## C-type LECtin (clec-66) in Caenorhabditis elegans

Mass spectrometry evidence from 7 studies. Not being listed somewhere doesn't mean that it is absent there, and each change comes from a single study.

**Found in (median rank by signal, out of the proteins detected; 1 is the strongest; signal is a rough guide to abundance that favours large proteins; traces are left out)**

intestine  #950 of 1800 (1 study)
larva  #2000 of 3300 (1 study)
young adult  #2700 of 5200 (2 studies, 2700 to 2800)
whole body  #3200 of 4900 (2 studies, 2900 to 3500)

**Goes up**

UV-B (60 mJ/cm2, 6 h) vs mock treatment — whole L1 larvae of Caenorhabditis elegans (wild type N2) — 2.2-fold (n=5)
UV-B (60 mJ/cm2, 6 h) vs mock treatment — whole L1 larvae of Caenorhabditis elegans lin-52(n771) mutants — 3.1-fold (n=5)
L3 larvae (exiting dauer) vs dauer larvae — whole daf-2(e1370) mutant Caenorhabditis elegans larvae — quantified only in L3 larva (n=3)
day 5 vs day 1 of adulthood, wild type — whole adult C. elegans worms — 1.8-fold (n=4)
daf-2(e1370) vs wild type, both at day 15 of adulthood — whole adult C. elegans worms — 2.2-fold (n=4)
cisplatin (300 ug/ml, 6 h) vs untreated — 1-day-old adult Caenorhabditis elegans wild-type worms — 1.9-fold (n=4)
cisplatin (300 ug/ml, 6 h) vs untreated, in sek-1 mutants — 1-day-old adult Caenorhabditis elegans sek-1 mutant worms — 2.4-fold (n=4)

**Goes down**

day 15 vs day 1 of adulthood, wild type — whole adult C. elegans worms — 1.7-fold (n=4)

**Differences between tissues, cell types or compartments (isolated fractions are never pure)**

gonad vs intestine — Caenorhabditis elegans — quantified only in intestine (n=3)